Protein abundance in human NT2/D1 testis-derived embryonal carcinoma cells (vehicle control, 30-minute experiment) [1-283 of 4822]

NT2/D1 is a human embryonal carcinoma line derived from a testicular tumour that expresses the testis factor SOX9 and oestrogen receptors, so it is used as a model for Sertoli-like somatic cells of the testis. These are the unlabelled control cells, given only the ethanol vehicle, from an experiment testing how a 30-minute exposure to the synthetic oestrogen 17α-ethynylestradiol affects signalling. Proteins came from whole-cell lysates.

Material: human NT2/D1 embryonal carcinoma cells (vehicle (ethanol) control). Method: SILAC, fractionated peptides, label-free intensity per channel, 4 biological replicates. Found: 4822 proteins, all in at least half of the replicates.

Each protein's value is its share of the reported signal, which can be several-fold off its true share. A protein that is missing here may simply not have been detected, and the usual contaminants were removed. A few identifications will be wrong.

gene	share (%)
GAPDH	3.1
HSP90AA1	1.9
TUBB4B	1.9
LDHB	1.9
PPIA	1.5
TUBA1B	1.5
ENO1	1.5
HSP90AB1	1.3
TPI1	1.3
HSPA8	1.2
EEF1A1	1.1
PRDX1	1.1
PKM	0.97
EEF2	0.92
TKT	0.82
NCL	0.81
HSPA5	0.7
FASN	0.65
ALDOA	0.59
TUBB	0.56
VCP	0.49
HSP90B1	0.47
SET	0.46
HNRNPU	0.44
GSTP1	0.44
CFL1	0.43
FKBP4	0.42
SERPINH1	0.41
PARP1	0.41
PGK1	0.41
HNRNPA1/HNRNPA1L2	0.39
HNRNPK	0.39
UBA1	0.38
FLNA	0.38
ANXA2/ANXA2P2	0.37
CLTC	0.36
RAN	0.35
YWHAE	0.34
PFN1	0.32
HNRNPA2B1	0.32
PHGDH	0.31
NASP	0.3
PRDX6	0.3
TUBB2B	0.3
RPLP2	0.29
CCT8	0.29
TPM3	0.29
PRKDC	0.29
RACK1	0.28
CCT2	0.27
RPS8	0.27
TMSB4X	0.26
CALR	0.25
NPM1	0.25
EEF1G	0.24
RPS27A	0.24
RO60	0.24
HSPA4	0.24
RPS3	0.23
RPSA	0.23
PDIA3	0.23
YWHAZ	0.23
HNRNPH1	0.22
CALM1	0.22
STIM2	0.22
ATIC	0.22
PDIA4	0.21
C1orf159/NCOA7	0.21
FLNB	0.21
RPL4	0.2
XRCC6	0.2
PEBP1	0.2
PGAM1	0.2
PAICS	0.2
STMN1	0.2
CCT6A	0.2
LIN28A	0.19
DPYSL2	0.19
TCP1	0.19
FSCN1	0.19
RPS3A	0.19
AKR1D1	0.18
MSN	0.18
CCT3	0.18
STIP1	0.18
GANAB	0.18
DYNC1H1	0.17
ACTN1	0.17
GDI2	0.17
CNN3	0.17
NAP1L1	0.17
ABLIM3	0.16
DHX9	0.16
IDH1	0.16
PABPC1	0.16
HSPB1	0.16
EIF4A1	0.16
STRAP	0.15
CHD1	0.15
HNRNPM	0.15
DDX17	0.15
SLC25A5	0.15
RPLP0	0.15
PCBP1	0.15
CCT4	0.15
CCT5	0.15
DPYSL3	0.15
RPL6	0.14
RPS2	0.14
HNRNPD	0.14
IGF2BP1	0.14
CSE1L	0.14
YWHAQ	0.14
RPL7	0.14
IPO5	0.14
XRCC5	0.13
MAP3K19	0.13
RPS9	0.13
PHB1	0.13
ANXA5	0.13
RBBP4	0.13
PDIA6	0.13
CACYBP	0.13
CUL4B	0.13
PA2G4	0.13
NME2	0.13
CLCC1/ZNF396	0.13
RANBP1	0.13
CCT7	0.13
PTBP1	0.13
PTGES3	0.13
CAND1	0.13
CAP1	0.13
RCC2	0.13
CAD	0.13
RPS5	0.13
RPL27	0.13
TRIM28	0.12
PSAT1	0.12
WDR1	0.12
KPNB1	0.12
GART	0.12
EIF5A/EIF5AL1	0.12
ZMYND10	0.12
EPRS1	0.12
DDX5	0.12
RPS6	0.12
TAGLN2	0.12
KHSRP	0.12
EIF4G1	0.12
DDX39B	0.12
RPL10A	0.12
ILF3	0.11
RPL7A	0.11
IQGAP1	0.11
PRDX2	0.11
PPP2R1A	0.11
MYH10	0.11
MATR3	0.11
NAP1L4	0.11
PPIB	0.11
AHCY	0.11
HSPH1	0.11
VIM	0.11
RPS14	0.11
PRDX4	0.11
CLIC1	0.11
PRPF19	0.11
RPL18	0.11
RPN1	0.11
VCL	0.1
FAM167B	0.1
YBX3	0.1
RPL5	0.1
RPL23A	0.1
RPS18	0.1
RPS12	0.1
ALDOC	0.1
HNRNPC	0.1
PCBP2	0.1
EEF1D	0.099
IMPDH2	0.099
PGM1	0.098
CBS	0.098
TLN1	0.098
L1TD1	0.098
SEPTIN2	0.097
RPS11	0.097
SF3B1	0.097
PIP5K1C	0.097
RPL8	0.096
SERBP1	0.095
XPO1	0.095
RPS16	0.093
RPS20	0.093
MCM7	0.092
MCM6	0.092
RPL3	0.092
CHST2	0.092
OBSCN-AS1	0.092
SYNCRIP	0.091
PHB2	0.091
VDAC1	0.091
PARK7	0.091
EEF1B2	0.089
RPS25	0.089
KPNA2	0.089
EIF3B	0.088
P4HB	0.088
SND1	0.087
ATP1A1	0.087
EIF3A	0.087
SSB	0.086
MCM3	0.086
PPP1CA	0.085
NUDC	0.085
ANP32A	0.084
DDX3X/DDX3Y	0.084
EEF1AKMT2	0.084
FLNC	0.083
HYOU1	0.083
GFPT1	0.083
HNRNPA3	0.083
UCHL1	0.083
GTF2I	0.082
API5	0.082
PSMA7	0.082
SEPTIN7	0.081
FUS	0.081
LSS	0.081
RPS7	0.08
CRYZL1	0.08
MCM2	0.08
YWHAG	0.079
HSD17B10	0.079
RAB7A	0.079
EZR	0.079
GPI	0.079
PSMD2	0.079
CSDE1	0.078
GARS1	0.078
VDAC2	0.077
RPS13	0.077
PLS3	0.077
CRABP1	0.077
SNRNP200	0.077
GMPS	0.077
DNM1L	0.076
RPL14	0.076
SRSF1	0.076
SF3B3	0.076
TPR	0.076
HMGB1/HMGB1P1	0.076
RPS19	0.076
ACTN4	0.075
LAMC1	0.074
RPL12	0.074
ARF1/ARF3	0.074
KARS1	0.074
RPN2	0.074
BSG	0.073
PCNA	0.073
TFRC	0.073
CSNK2A1/CSNK2A3	0.073
RPL30	0.073
USP5	0.073
MCM4	0.073
DHX15	0.073
MDN1	0.072
HUWE1	0.072
RPL13	0.072
CKAP4	0.072
HK1	0.071
TUBB8	0.071
RPLP1	0.071
RPS10	0.071
GSPT1	0.071
RPL18A	0.07
RPL27A	0.07
TXN	0.069
EFCAB11	0.069
GUCA1B/CCDC183	0.069
MSH2	0.069

Glycolytic enzymes, chaperones, tubulins and translation factors dominate the top of the list, as expected for a rapidly dividing cultured line. Phosphoglycerate dehydrogenase and lactate dehydrogenase B rank high, consistent with the serine-synthesis and glycolytic metabolism typical of embryonal carcinoma cells. Nuclear autoantigenic sperm protein (NASP), a histone chaperone, is also among the more abundant proteins.